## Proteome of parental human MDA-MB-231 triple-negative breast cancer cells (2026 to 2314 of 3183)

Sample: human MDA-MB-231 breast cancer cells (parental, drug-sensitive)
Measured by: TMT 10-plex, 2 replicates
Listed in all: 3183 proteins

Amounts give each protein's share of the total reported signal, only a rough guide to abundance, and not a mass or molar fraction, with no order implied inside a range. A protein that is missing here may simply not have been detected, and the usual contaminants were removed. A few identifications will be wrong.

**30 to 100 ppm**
Actin-binding LIM protein 1 (ABLIM1) [O14639]
BRISC complex subunit Abraxas 2 (ABRAXAS2) [Q15018]
Acyl-coenzyme A thioesterase 9, mitochondrial (ACOT9) [Q9Y305]
Gamma-adducin (ADD3) [Q9UEY8]
AF4/FMR2 family member 4 (AFF4) [Q9UHB7]
Aftiphilin (AFTPH) [Q6ULP2]
Arf-GAP domain and FG repeat-containing protein 2 (AGFG2) [O95081]
Activator of 90 kDa heat shock protein ATPase homolog 1 (AHSA1) [O95433]
Aldehyde dehydrogenase family 3 member A2 (ALDH3A2) [P51648]
Acidic leucine-rich nuclear phosphoprotein 32 family member B (ANP32B) [Q92688]
AP-1 complex subunit gamma-like 2 (AP1G2) [O75843]
AP-2 complex subunit beta (AP2B1) [P63010]
Arfaptin-1 (ARFIP1) [P53367]
Rho guanine nucleotide exchange factor 12 (ARHGEF12) [Q9NZN5]
Arf-GAP with SH3 domain, ANK repeat and PH domain-containing protein 1 (ASAP1) [Q9ULH1]
Activating signal cointegrator 1 complex subunit 3 (ASCC3) [Q8N3C0]
Sodium/potassium-transporting ATPase subunit beta-1 (ATP1B1) [P05026]
V-type proton ATPase subunit G 1 (ATP6V1G1) [O75348]
Phospholipid-transporting ATPase IC (ATP8B1) [O43520]
BAG family molecular chaperone regulator 3 (BAG3) [O95817]
Large proline-rich protein BAG6 (BAG6) [P46379]
Basal cell adhesion molecule (BCAM) [P50895]
Myc box-dependent-interacting protein 1 (BIN1) [O00499]
Ribosome biogenesis protein BMS1 homolog (BMS1) [Q14692]
Breast cancer type 2 susceptibility protein (BRCA2) [P51587]
Bromodomain-containing protein 2 (BRD2) [P25440]
Bromodomain-containing protein 4 (BRD4) [O60885]
UPF0488 protein C8orf33 (C8orf33) [Q9H7E9]
Multifunctional protein CAD (CAD) [P27708]
Calcium/calmodulin-dependent protein kinase type II subunit delta (CAMK2D) [Q13557]
Calcium/calmodulin-dependent protein kinase type II subunit gamma (CAMK2G) [Q13555]
Caspase-8 (CASP8) [Q14790]
Carbonyl reductase [NADPH] 3 (CBR3) [O75828]
Coiled-coil domain-containing protein 124 (CCDC124) [Q96CT7]
Coiled-coil domain-containing protein 85C (CCDC85C) [A6NKD9]
Serine/threonine-protein kinase MRCK beta (CDC42BPB) [Q9Y5S2]
DNA replication factor Cdt1 (CDT1) [Q9H211]
Centrosome-associated protein 350 (CEP350) [Q5VT06]
Serine/threonine-protein kinase Chk1 (CHEK1) [O14757]
Chitinase domain-containing protein 1 (CHID1) [Q9BWS9]
Chromatin accessibility complex protein 1 (CHRAC1) [Q9NRG0]
Anamorsin (CIAPIN1) [Q6FI81]
Protein capicua homolog (CIC) [Q96RK0]
Cyclin-dependent kinases regulatory subunit 1 (CKS1B) [P61024]
CLIP-associating protein 2 (CLASP2) [O75122]
Mitochondrial disaggregase (CLPB) [Q9H078]
ATP-dependent Clp protease proteolytic subunit, mitochondrial (CLPP) [Q16740]
Clusterin (CLU) [P10909]
UMP-CMP kinase (CMPK1) [P30085]
CCHC-type zinc finger nucleic acid binding protein (CNBP) [P62633]
CCR4-NOT transcription complex subunit 1 (CNOT1) [A5YKK6]
CCR4-NOT transcription complex subunit 10 (CNOT10) [Q9H9A5]
CCR4-NOT transcription complex subunit 8 (CNOT8) [Q9UFF9]
Coatomer subunit beta (COPB1) [P53618]
Cartilage-associated protein (CRTAP) [O75718]
Transcriptional repressor CTCF (CTCF) [P49711]
Homeobox protein cut-like 1 (CUX1) [P39880]
Pre-mRNA-splicing factor CWC22 homolog (CWC22) [Q9HCG8]
Uncharacterized protein CXorf38 (CXorf38) [Q8TB03]
Disabled homolog 2 (DAB2) [P98082]
DDB1- and CUL4-associated factor 8 (DCAF8) [Q5TAQ9]
Dynactin subunit 3 (DCTN3) [O75935]
Protein DDI1 homolog 2 (DDI2) [Q5TDH0]
D-glutamate cyclase, mitochondrial (DGLUCY) [Q7Z3D6]
Protein diaphanous homolog 2 (DIAPH2) [O60879]
DIS3-like exonuclease 1 (DIS3L) [Q8TF46]
DIS3-like exonuclease 2 (DIS3L2) [Q8IYB7]
DnaJ homolog subfamily C member 15 (DNAJC15) [Q9Y5T4]
DnaJ homolog subfamily C member 17 (DNAJC17) [Q9NVM6]
5-hydroxymethyl-dUMP N-hydrolase (DNPH1) [O43598]
Dedicator of cytokinesis protein 1 (DOCK1) [Q14185]
Dynein light chain roadblock-type 1 (DYNLRB1) [Q9NP97]
Nondiscriminating glutamyl-tRNA synthetase EARS2, mitochondrial (EARS2) [Q5JPH6]
Histone-lysine N-methyltransferase EHMT2 (EHMT2) [Q96KQ7]
Translation initiation factor eIF2B subunit delta (EIF2B4) [Q9UI10]
Eukaryotic translation initiation factor 3 subunit J (EIF3J) [O75822]
ER membrane protein complex subunit 1 (EMC1) [Q8N766]
EGF domain-specific O-linked N-acetylglucosamine transferase (EOGT) [Q5NDL2]
Erbin (ERBIN) [Q96RT1]
3'-5' exoribonuclease 1 (ERI1) [Q8IV48]
Endoplasmic reticulum metallopeptidase 1 (ERMP1) [Q7Z2K6]
Epithelial splicing regulatory protein 2 (ESRP2) [Q9H6T0]
Exocyst complex component 2 (EXOC2) [Q96KP1]
Exocyst complex component 7 (EXOC7) [Q9UPT5]
Exocyst complex component 8 (EXOC8) [Q8IYI6]
Exosome complex component MTR3 (EXOSC6) [Q5RKV6]
Protein FAM83H (FAM83H) [Q6ZRV2]
Protein FAM8A1 (FAM8A1) [Q9UBU6]
Protein FAM91A1 (FAM91A1) [Q658Y4]
F-box only protein 21 (FBXO21) [O94952]
FHF complex subunit HOOK interacting protein 2A (FHIP2A) [Q5W0V3]
RNA-binding protein FXR2 (FXR2) [P51116]
Trifunctional purine biosynthetic protein adenosine-3 (GART) [P22102]
Lysosomal acid glucosylceramidase (GBA1) [P04062]
Gem-associated protein 5 (GEMIN5) [Q8TEQ6]
mRNA export factor GLE1 (GLE1) [Q53GS7]
Glucocorticoid modulatory element-binding protein 1 (GMEB1) [Q9Y692]
Guanine nucleotide-binding protein G(q) subunit alpha (GNAQ) [P50148]
Golgin subfamily A member 7 (GOLGA7) [Q7Z5G4]
Golgi integral membrane protein 4 (GOLIM4) [O00461]
Aspartate aminotransferase, cytoplasmic (GOT1) [P17174]
G patch domain-containing protein 4 (GPATCH4) [Q5T3I0]
Transcription initiation factor IIB (GTF2B) [Q00403]
GTP-binding protein 1 (GTPBP1) [O00178]
E3 ubiquitin-protein ligase HECTD3 (HECTD3) [Q5T447]
Hexokinase HKDC1 (HKDC1) [Q2TB90]
Homer protein homolog 3 (HOMER3) [Q9NSC5]
Hyccin (HYCC1) [Q9BYI3]
Isocitrate dehydrogenase [NAD] subunit beta, mitochondrial (IDH3B) [O43837]
Inner centromere protein (INCENP) [Q9NQS7]
Integrator complex subunit 4 (INTS4) [Q96HW7]
Integrator complex subunit 9 (INTS9) [Q9NV88]
IQ motif and SEC7 domain-containing protein 1 (IQSEC1) [Q6DN90]
Probable E3 ubiquitin-protein ligase IRF2BPL (IRF2BPL) [Q9H1B7]
Insulin receptor substrate 2 (IRS2) [Q9Y4H2]
Protein ITPRID2 (ITPRID2) [P28290]
Lysine-specific demethylase 3B (KDM3B) [Q7LBC6]
Kinesin-like protein KIF14 (KIF14) [Q15058]
Protein KRI1 homolog (KRI1) [Q8N9T8]
Neural cell adhesion molecule L1 (L1CAM) [P32004]
Laminin subunit gamma-2 (LAMC2) [Q13753]
La-related protein 1 (LARP1) [Q6PKG0]
Lipid droplet assembly factor 1 (LDAF1) [Q96B96]
Galectin-3-binding protein (LGALS3BP) [Q08380]
Protein lin-7 homolog C (LIN7C) [Q9NUP9]
Lysyl oxidase homolog 2 (LOXL2) [Q9Y4K0]
U6 snRNA-associated Sm-like protein LSm1 (LSM1) [O15116]
LYR motif-containing protein 2 (LYRM2) [Q9NU23]
Core histone macro-H2A.1 (MACROH2A1) [O75367]
Mucosa-associated lymphoid tissue lymphoma translocation protein 1 (MALT1) [Q9UDY8]
Dual specificity mitogen-activated protein kinase kinase 3 (MAP2K3) [P46734]
Microtubule-associated protein RP/EB family member 1 (MAPRE1) [Q15691]
Serine/threonine-protein kinase MARK2 (MARK2) [Q7KZI7]
Mitochondrial antiviral-signaling protein (MAVS) [Q7Z434]
Methyl-CpG-binding domain protein 3 (MBD3) [O95983]
Methylcrotonoyl-CoA carboxylase subunit alpha, mitochondrial (MCCC1) [Q96RQ3]
DNA replication licensing factor MCM5 (MCM5) [P33992]
NAD-dependent malic enzyme, mitochondrial (ME2) [P23368]
MICAL-like protein 1 (MICALL1) [Q8N3F8]
Calcium uptake protein 2, mitochondrial (MICU2) [Q8IYU8]
Misshapen-like kinase 1 (MINK1) [Q8N4C8]
Target of rapamycin complex subunit LST8 (MLST8) [Q9BVC4]
Molybdenum cofactor sulfurase (MOCOS) [Q96EN8]
Mortality factor 4-like protein 2 (MORF4L2) [Q15014]
Small ribosomal subunit protein mS27 (MRPS27) [Q92552]
Translation initiation factor IF-2, mitochondrial (MTIF2) [P46199]
Phosphatidylinositol-3-phosphate phosphatase MTMR1 (MTMR1) [Q13613]
Myotubularin-related protein 12 (MTMR12) [Q9C0I1]
Phosphatidylinositol-3,5-bisphosphate 3-phosphatase MTMR6 (MTMR6) [Q9Y217]
Unconventional myosin-Ib (MYO1B) [O43795]
Unconventional myosin-VIIb (MYO7B) [Q6PIF6]
Alpha-soluble NSF attachment protein (NAPA) [P54920]
Nck-associated protein 1 (NCKAP1) [Q9Y2A7]
NADH dehydrogenase [ubiquinone] 1 beta subcomplex subunit 11, mitochondrial (NDUFB11) [Q9NX14]
NADH dehydrogenase [ubiquinone] iron-sulfur protein 4, mitochondrial (NDUFS4) [O43181]
NADH dehydrogenase [ubiquinone] flavoprotein 2, mitochondrial (NDUFV2) [P19404]
Nestin (NES) [P48681]
Nucleoside diphosphate kinase 3 (NME3) [Q13232]
Nucleolar protein 56 (NOP56) [O00567]
COUP transcription factor 2 (NR2F2) [P24468]
Nuclear receptor-binding factor 2 (NRBF2) [Q96F24]
Histone-lysine N-methyltransferase NSD2 (NSD2) [O96028]
Cancer-related nucleoside-triphosphatase (NTPCR) [Q9BSD7]
NudC domain-containing protein 3 (NUDCD3) [Q8IVD9]
Diphosphoinositol polyphosphate phosphohydrolase 2 (NUDT4) [Q9NZJ9]
Nucleoporin NUP188 (NUP188) [Q5SRE5]
Nucleoporin Nup43 (NUP43) [Q8NFH3]
Nuclear pore complex protein Nup85 (NUP85) [Q9BW27]
Ornithine aminotransferase, mitochondrial (OAT) [P04181]
Occludin (OCLN) [Q16625]
Optineurin (OPTN) [Q96CV9]
Serine/threonine-protein kinase OSR1 (OXSR1) [O95747]
Phosphofurin acidic cluster sorting protein 1 (PACS1) [Q6VY07]
PDZ and LIM domain protein 2 (PDLIM2) [Q96JY6]
PDZ and LIM domain protein 3 (PDLIM3) [Q53GG5]
Peroxisomal targeting signal 1 receptor (PEX5) [P50542]
Phosphatidylinositol 3-kinase catalytic subunit type 3 (PIK3C3) [Q8NEB9]
Urokinase plasminogen activator surface receptor (PLAUR) [Q03405]
Pyridoxal phosphate homeostasis protein (PLPBP) [O94903]
Patatin-like phospholipase domain-containing protein 6 (PNPLA6) [Q8IY17]
DNA-directed RNA polymerase III subunit RPC3 (POLR3C) [Q9BUI4]
Serum paraoxonase/arylesterase 2 (PON2) [Q15165]
NADPH--cytochrome P450 reductase (POR) [P16435]
Inorganic pyrophosphatase 2, mitochondrial (PPA2) [Q9H2U2]
Inositol hexakisphosphate and diphosphoinositol-pentakisphosphate kinase 2 (PPIP5K2) [O43314]
Serine/threonine-protein phosphatase 1 regulatory subunit 10 (PPP1R10) [Q96QC0]
Serine/threonine-protein phosphatase 2A regulatory subunit B'' subunit alpha (PPP2R3A) [Q06190]
Serine/threonine-protein phosphatase 2A 56 kDa regulatory subunit gamma isoform (PPP2R5C) [Q13362]
DNA primase small subunit (PRIM1) [P49642]
Major prion protein (PRNP) [P04156]
Protein PRRC2B (PRRC2B) [Q5JSZ5]
Proteasome subunit beta type-6 (PSMB6) [P28072]
26S proteasome regulatory subunit 10B (PSMC6) [P62333]
26S proteasome non-ATPase regulatory subunit 6 (PSMD6) [Q15008]
Proteasome activator complex subunit 3 (PSME3) [P61289]
Small ribosomal subunit protein mS39 (PTCD3) [Q96EY7]
Tyrosine-protein phosphatase non-receptor type 11 (PTPN11) [Q06124]
Transcriptional regulator protein Pur-beta (PURB) [Q96QR8]
Peroxidasin homolog (PXDN) [Q92626]
Geranylgeranyl transferase type-2 subunit alpha (RABGGTA) [Q92696]
Double-strand-break repair protein rad21 homolog (RAD21) [O60216]
Ras GTPase-activating protein 3 (RASA3) [Q14644]
Retinoblastoma-binding protein 5 (RBBP5) [Q15291]
Ribokinase (RBKS) [Q9H477]
RNA-binding protein 12 (RBM12) [Q9NTZ6]
RNA-binding motif protein, X chromosome (RBMX) [P38159]
Receptor expression-enhancing protein 3 (REEP3) [Q6NUK4]
Ribonuclease H2 subunit A (RNASEH2A) [O75792]
E3 ubiquitin-protein ligase RNF14 (RNF14) [Q9UBS8]
E3 ubiquitin-protein ligase RNF149 (RNF149) [Q8NC42]
E3 ubiquitin-protein ligase BRE1A (RNF20) [Q5VTR2]
Ribose-5-phosphate isomerase (RPIA) [P49247]
Large ribosomal subunit protein eL31 (RPL31) [P62899]
Small ribosomal subunit protein uS19 (RPS15) [P62841]
Ras-related protein R-Ras2 (RRAS2) [P62070]
Ribosomal RNA processing protein 1 homolog A (RRP1) [P56182]
RNA polymerase-associated protein RTF1 homolog (RTF1) [Q92541]
RUN and FYVE domain-containing protein 1 (RUFY1) [Q96T51]
Histone deacetylase complex subunit SAP18 (SAP18) [O00422]
Protein strawberry notch homolog 1 (SBNO1) [A3KN83]
SR-related and CTD-associated factor 8 (SCAF8) [Q9UPN6]
Succinate dehydrogenase [ubiquinone] iron-sulfur subunit, mitochondrial (SDHB) [P21912]
Protein transport protein Sec24A (SEC24A) [O95486]
Septin-10 (SEPTIN10) [Q9P0V9]
Histone-lysine N-methyltransferase SETD2 (SETD2) [Q9BYW2]
Splicing factor 3A subunit 3 (SF3A3) [Q12874]
SH3 domain-binding protein 4 (SH3BP4) [Q9P0V3]
Shootin-1 (SHTN1) [A0MZ66]
Histone RNA hairpin-binding protein (SLBP) [Q14493]
Large neutral amino acids transporter small subunit 1 (SLC7A5) [Q01650]
Sarcolemmal membrane-associated protein (SLMAP) [Q14BN4]
Survival motor neuron protein (SMN1) [Q16637]
U5 small nuclear ribonucleoprotein 40 kDa protein (SNRNP40) [Q96DI7]
Sorting nexin-17 (SNX17) [Q15036]
Sorting nexin-7 (SNX7) [Q9UNH6]
Cytospin-A (SPECC1L) [Q69YQ0]
Protein SPT2 homolog (SPTY2D1) [Q68D10]
Sequestosome-1 (SQSTM1) [Q13501]
Splicing regulatory glutamine/lysine-rich protein 1 (SREK1) [Q8WXA9]
SLIT-ROBO Rho GTPase-activating protein 2 (SRGAP2) [O75044]
Serine/arginine-rich splicing factor 6 (SRSF6) [Q13247]
Serine/threonine-protein kinase 24 (STK24) [Q9Y6E0]
Stomatin-like protein 2, mitochondrial (STOML2) [Q9UJZ1]
E3 ubiquitin-protein ligase CHIP (STUB1) [Q9UNE7]
Syntaxin-7 (STX7) [O15400]
FACT complex subunit SPT16 (SUPT16H) [Q9Y5B9]
Switch-associated protein 70 (SWAP70) [Q9UH65]
Serine/threonine-protein kinase TAO1 (TAOK1) [Q7L7X3]
Antigen peptide transporter 1 (TAP1) [Q03518]
Transducin beta-like protein 2 (TBL2) [Q9Y4P3]
FAST kinase domain-containing protein 4 (TBRG4) [Q969Z0]
Transcription elongation factor A protein-like 3 (TCEAL3) [Q969E4]
Transcription elongation regulator 1 (TCERG1) [O14776]
Testis-expressed protein 10 (TEX10) [Q9NXF1]
Mitochondrial import inner membrane translocase subunit TIM50 (TIMM50) [Q3ZCQ8]
Transmembrane emp24 domain-containing protein 4 (TMED4) [Q7Z7H5]
Transmembrane emp24 domain-containing protein 5 (TMED5) [Q9Y3A6]
Transmembrane and ubiquitin-like domain-containing protein 1 (TMUB1) [Q9BVT8]
Thioredoxin-related transmembrane protein 2 (TMX2) [Q9Y320]
Tumor necrosis factor receptor superfamily member 12A (TNFRSF12A) [Q9NP84]
Poly [ADP-ribose] polymerase tankyrase-2 (TNKS2) [Q9H2K2]
Target of EGR1 protein 1 (TOE1) [Q96GM8]
Tropomyosin alpha-3 chain (TPM3) [P06753]
Triple functional domain protein (TRIO) [O75962]
TRIO and F-actin-binding protein (TRIOBP) [Q9H2D6]
tRNA (uracil-5-)-methyltransferase homolog A (TRMT2A) [Q8IZ69]
TSC22 domain family protein 1 (TSC22D1) [Q15714]
Thioredoxin domain-containing protein 17 (TXNDC17) [Q9BRA2]
E3 ubiquitin-protein ligase UHRF1 (UHRF1) [Q96T88]
Ubiquitin carboxyl-terminal hydrolase 34 (USP34) [Q70CQ2]
Ubiquitin carboxyl-terminal hydrolase 39 (USP39) [Q53GS9]
Vesicle-associated membrane protein 2 (VAMP2) [P63027]
Vacuolar protein sorting-associated protein 26A (VPS26A) [O75436]
Vacuolar protein sorting-associated protein 51 homolog (VPS51) [Q9UID3]
WW domain-binding protein 2 (WBP2) [Q969T9]
WD repeat and FYVE domain-containing protein 1 (WDFY1) [Q8IWB7]
Ribosome biogenesis protein WDR12 (WDR12) [Q9GZL7]
Serine/threonine-protein kinase WNK1 (WNK1) [Q9H4A3]
Pre-mRNA-splicing regulator WTAP (WTAP) [Q15007]
YTH domain-containing family protein 2 (YTHDF2) [Q9Y5A9]
Zinc finger and BTB domain-containing protein 7A (ZBTB7A) [O95365]
Zinc finger CCCH domain-containing protein 7A (ZC3H7A) [Q8IWR0]
Palmitoyltransferase ZDHHC5 (ZDHHC5) [Q9C0B5]
AN1-type zinc finger protein 3 (ZFAND3) [Q9H8U3]
Zinc finger RNA-binding protein (ZFR) [Q96KR1]
Zinc finger protein 184 (ZNF184) [Q99676]
DBIRD complex subunit ZNF326 (ZNF326) [Q5BKZ1]
Zinc finger protein 609 (ZNF609) [O15014]
Cytoplasmic 60S subunit biogenesis factor ZNF622 (ZNF622) [Q969S3]